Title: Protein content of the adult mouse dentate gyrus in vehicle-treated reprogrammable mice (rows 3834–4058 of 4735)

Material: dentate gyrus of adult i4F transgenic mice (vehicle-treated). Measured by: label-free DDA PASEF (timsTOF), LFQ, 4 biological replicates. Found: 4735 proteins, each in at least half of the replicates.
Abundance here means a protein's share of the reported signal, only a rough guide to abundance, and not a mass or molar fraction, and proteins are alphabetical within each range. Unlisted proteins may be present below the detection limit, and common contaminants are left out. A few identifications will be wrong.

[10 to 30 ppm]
Ago1/Ago2 (Protein argonaute-1); Akt1 (RAC-alpha serine/threonine-protein kinase); Amigo1 (Amphoterin-induced protein 1); Apc (Adenomatous polyposis coli protein); Arhgap12 (Rho GTPase-activating protein 12); Bag3 (BAG family molecular chaperone regulator 3); Bnip1 (Vesicle transport protein SEC20); Ccdc28a (Coiled-coil domain containing 28A); Cpsf1 (Cleavage and polyadenylation specificity factor subunit 1); Cpt2 (Carnitine O-palmitoyltransferase 2, mitochondrial); Ctdp1 (RNA polymerase II subunit A C-terminal domain phosphatase); Cul9 (Cullin-9); Cxxc1 (CXXC-type zinc finger protein 1); Dnajb5 (DnaJ homolog subfamily B member 5).
Fam192a (Protein FAM192A); Fga (Fibrinogen alpha chain); Frs2 (Fibroblast growth factor receptor substrate 2); Gab1 (GRB2-associated-binding protein 1); Gcc2 (GRIP and coiled-coil domain-containing protein 2); Ica1l (Islet cell autoantigen 1-like protein); Ifi35 (Interferon-induced 35 kDa protein homolog); Itpk1 (Inositol-tetrakisphosphate 1-kinase); Kank2 (KN motif and ankyrin repeat domain-containing protein 2); Kcnc2 (Voltage-gated potassium channel KCNC2); Kif1b (Kinesin-like protein KIF1B); Kif3c (Kinesin-like protein KIF3C); Kndc1 (Kinase non-catalytic C-lobe domain-containing protein 1); Lpgat1 (Acyl-CoA:lysophosphatidylglycerol acyltransferase 1).
Luc7l3 (Luc7-like protein 3); Lztr1 (Leucine-zipper-like transcriptional regulator 1); Macroh2a1 (Core histone macro-H2A.1); Mbd2 (Methyl-CpG-binding domain protein 2); Mtr (Methionine synthase); Myo1c (Unconventional myosin-Ic); Nckap1l (Nck-associated protein 1-like); Nudcd3 (NudC domain-containing protein 3); Nup153 (Nuclear pore complex protein Nup153); Pcdh20 (Protocadherin-20); Pdzd2 (PDZ domain-containing protein 2); Pecam1 (Platelet endothelial cell adhesion molecule); Pkn1 (Serine/threonine-protein kinase N1); Plg (Plasminogen).
Pogz (Pogo transposable element with ZNF domain); Ppat (Amidophosphoribosyltransferase); Prmt1 (Protein arginine N-methyltransferase 1); Psmg1 (Proteasome assembly chaperone 1); Rdh13 (Retinol dehydrogenase 13); Rprd2 (Regulation of nuclear pre-mRNA domain-containing protein 2); Rps6ka4 (Ribosomal protein S6 kinase alpha-4); Slc30a7 (Zinc transporter 7); Slc6a2 (Sodium-dependent noradrenaline transporter); Smpd4 (Sphingomyelin phosphodiesterase 4); Snx3 (Sorting nexin-3); Srp54 (Signal recognition particle subunit SRP54); Srpk1 (SRSF protein kinase 1); Tmem33 (Transmembrane protein 33).
Tnc (Tenascin); Tnfaip8 (Tumor necrosis factor alpha-induced protein 8); Tnfaip8l3 (Tumor necrosis factor alpha-induced protein 8-like protein 3); Ube2f/Ube2fb (NEDD8-conjugating enzyme UBE2F); Vac14 (Protein VAC14 homolog); Wdtc1 (WD and tetratricopeptide repeats protein 1); Wwp2 (NEDD4-like E3 ubiquitin-protein ligase WWP2); Zc3hc1 (Zinc finger C3HC-type protein 1).

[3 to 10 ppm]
Aaas (Aladin); Abca5 (Cholesterol transporter ABCA5); Abhd10 (Palmitoyl-protein thioesterase ABHD10, mitochondrial); Adcy3 (Adenylate cyclase type 3); Agpat4 (1-acyl-sn-glycerol-3-phosphate acyltransferase delta); Agpat5 (1-acyl-sn-glycerol-3-phosphate acyltransferase epsilon); Akap1 (A-kinase anchor protein 1, mitochondrial); Alg11 (GDP-Man:Man(3)GlcNAc(2)-PP-Dol alpha-1,2-mannosyltransferase); Ankrd46 (Ankyrin repeat domain-containing protein 46); Ano8 (Anoctamin-8); Anxa1 (Annexin A1); Arf4 (ADP-ribosylation factor 4); Arhgef26 (Rho guanine nucleotide exchange factor 26); Arid1b (AT-rich interactive domain-containing protein 1B).
Armcx2 (Armadillo repeat-containing X-linked protein 2); Atg5 (Autophagy protein 5); Borcs8 (BLOC-1-related complex subunit 8); Brinp2 (BMP/retinoic acid-inducible neural-specific protein 2); Btaf1 (B-TFIID TATA-box binding protein associated factor 1); Btbd9 (BTB/POZ domain-containing protein 9); Ccdc50 (Coiled-coil domain-containing protein 50); Cetn2 (Centrin-2); Cmbl (Carboxymethylenebutenolidase homolog); Cnpy4 (Protein canopy homolog 4); Cog5 (Conserved oligomeric Golgi complex subunit 5); Cpsf2 (Cleavage and polyadenylation specificity factor subunit 2); Crebbp (Histone lysine acetyltransferase CREBBP); Cryzl1 (Quinone oxidoreductase-like protein 1).
Csmd1 (CUB and sushi domain-containing protein 1); Csmd3 (CUB and sushi domain-containing protein 3); Cstf1 (Cleavage stimulation factor subunit 1); Cth (Cystathionine gamma-lyase); Dbr1 (Lariat debranching enzyme); Ddx21 (Nucleolar RNA helicase 2); Disp2 (Protein dispatched homolog 2); Dock7 (Dedicator of cytokinesis protein 7); Dop1b (Protein DOP1B); Dpp8 (Dipeptidyl peptidase 8); Dpy30 (Protein dpy-30 homolog); Dvl1 (Segment polarity protein dishevelled homolog DVL-1); Eefsec (Selenocysteine-specific elongation factor); Eepd1 (Endonuclease/exonuclease/phosphatase family domain-containing protein 1).
Egfr (Epidermal growth factor receptor); Eif6 (Eukaryotic translation initiation factor 6); Epb41l4b (Band 4.1-like protein 4B); Erbin (Erbin); Erc1 (ELKS/Rab6-interacting/CAST family member 1); Ergic1 (Endoplasmic reticulum-Golgi intermediate compartment protein 1); Fam185a (Protein FAM185A); Fam210a (Protein FAM210A); Fbxo42 (F-box only protein 42); Fhl2 (Four and a half LIM domains protein 2); Fig4 (Polyphosphoinositide phosphatase); Fnbp1l (Formin-binding protein 1-like); Gatc (Glutamyl-tRNA(Gln) amidotransferase subunit C, mitochondrial); Gbp5 (Guanylate-binding protein 5).
Gmds (GDP-mannose 4,6 dehydratase); Gnl3l (Guanine nucleotide-binding protein-like 3-like protein); Gpr68 (G-protein coupled receptor 68); Gtpbp3 (5-taurinomethyluridine-[tRNA] synthase subunit GTPB3, mitochondrial); H2ax (Histone H2AX); Hax1 (HCLS1-associated protein X-1); Il6st (Interleukin-6 receptor subunit beta); Ints1 (Integrator complex subunit 1); Ipcef1 (Interactor protein for cytohesin exchange factors 1); Ireb2 (Iron-responsive element-binding protein 2); Itgb5 (Integrin beta-5); Jagn1 (Protein jagunal homolog 1); Kcnj4 (Inward rectifier potassium channel 4); Klhl2 (Kelch-like protein 2).
Lgals3bp (Galectin-3-binding protein); Lpp (Lipoma-preferred partner homolog); Lrch2 (Leucine-rich repeat and calponin homology domain-containing protein 2); Lrpap1 (Alpha-2-macroglobulin receptor-associated protein); Lss (Lanosterol synthase); Maco1 (Macoilin); Manf (Mesencephalic astrocyte-derived neurotrophic factor); Map4k4 (Mitogen-activated protein kinase kinase kinase kinase 4); Med15 (Mediator of RNA polymerase II transcription subunit 15); Mpped2/Mpped1 (Metallophosphoesterase MPPED2); Mpv17l (Mpv17-like protein); Mrm3 (rRNA methyltransferase 3, mitochondrial); Mrpl53 (Large ribosomal subunit protein mL53); Msto1 (Protein misato homolog 1).
Mta3 (Metastasis-associated protein MTA3); Mtmr3 (Phosphatidylinositol-3,5-bisphosphate 3-phosphatase MTMR3); Mtmr7 (Phosphatidylinositol-3-phosphate phosphatase MTMR7); Mto1 (5-taurinomethyluridine-[tRNA] synthase subunit MTO1, mitochondrial); Nck1 (SH2/SH3 adapter protein Nck1); Nelfb (Negative elongation factor B); Nt5c3a (Cytosolic 5'-nucleotidase 3A); Nxf1 (Nuclear RNA export factor 1); Nyap2 (Neuronal tyrosine-phosphorylated phosphoinositide-3-kinase adapter 2); Pak4 (Serine/threonine-protein kinase PAK 4); Pank1 (Pantothenate kinase 1); Pard3 (Partitioning defective 3 homolog); Parn (Poly(A)-specific ribonuclease PARN); Pcdhga4 (Protocadherin gamma-A4).
Pcm1 (Pericentriolar material 1 protein); Pdcl (Phosducin-like protein); Pds5a (Sister chromatid cohesion protein PDS5 homolog A); Phactr4 (Phosphatase and actin regulator 4); Pi4kb (Phosphatidylinositol 4-kinase beta); Pias1 (E3 SUMO-protein ligase PIAS1); Pik3r2 (Phosphatidylinositol 3-kinase regulatory subunit beta); Pitpnb (Phosphatidylinositol transfer protein beta isoform); Pkig (cAMP-dependent protein kinase inhibitor gamma); Plxna2 (Plexin-A2); Polr2m (DNA-directed RNA polymerase II subunit GRINL1A); Prickle1 (Prickle-like protein 1); Ptcd3 (Small ribosomal subunit protein mS39); Ptpmt1 (Phosphatidylglycerophosphatase and protein-tyrosine phosphatase 1).
Qrich1 (Transcriptional regulator QRICH1); Ralgapb (Ral GTPase-activating protein subunit beta); Ranbp6 (Ran-binding protein 6); Rasgef1a (RasGEF domain family, member 1A); Rbck1 (RanBP-type and C3HC4-type zinc finger-containing protein 1); Rbm15 (RNA-binding protein 15); Rilpl1 (RILP-like protein 1); Rnf20 (E3 ubiquitin-protein ligase BRE1A); Rpl38 (Large ribosomal subunit protein eL38); Rps6ka2 (Ribosomal protein S6 kinase alpha-2); Sanbr (SANT and BTB domain regulator of class switch recombination); Scg5 (Neuroendocrine protein 7B2); Sec11a (Signal peptidase complex catalytic subunit SEC11A); Selenbp1/Selenbp2 (Methanethiol oxidase).
Septin10 (Septin-10); Skic3 (Superkiller complex protein 3); Slitrk4 (SLIT and NTRK-like protein 4); Spin1 (Spindlin-1); Spon1 (Spondin-1); Stau2 (Double-stranded RNA-binding protein Staufen homolog 2); Tab1 (TGF-beta-activated kinase 1 and MAP3K7-binding protein 1); Tap2 (Antigen peptide transporter 2); Tbc1d9b (TBC1 domain family member 9B); Tia1 (Cytotoxic granule associated RNA binding protein TIA1); Timm21 (Mitochondrial import inner membrane translocase subunit Tim21); Tmem169 (Transmembrane protein 169); Tmem259 (Membralin); Tmsb4x (Thymosin beta-4).
Tp53rkb (EKC/KEOPS complex subunit Tp53rkb); Tph2 (Tryptophan 5-hydroxylase 2); Trip11 (Thyroid hormone receptor interactor 11); Tubg2 (Tubulin gamma-2 chain); Ube3c (Ubiquitin-protein ligase E3C); Ubl4a (Ubiquitin-like protein 4A); Uevld (Ubiquitin-conjugating enzyme E2 variant 3); Unc119 (Protein unc-119 homolog A); Unk (RING finger protein unkempt homolog); Usp11 (Ubiquitin carboxyl-terminal hydrolase 11); Usp25 (Ubiquitin carboxyl-terminal hydrolase 25); Vps33a (Vacuolar protein sorting-associated protein 33A); Vps9d1 (VPS9 domain-containing protein 1); Vwa5b2 (von Willebrand factor A domain-containing protein 5B2).
Wdr45 (WD repeat domain phosphoinositide-interacting protein 4); Xrn1 (5'-3' exoribonuclease 1); Ylpm1 (YLP motif-containing protein 1); Ypel5 (Protein yippee-like 5); Zc3h7b (Zinc finger CCCH type containing 7B); Znrd2 (Protein ZNRD2); Zw10 (Centromere/kinetochore protein zw10 homolog).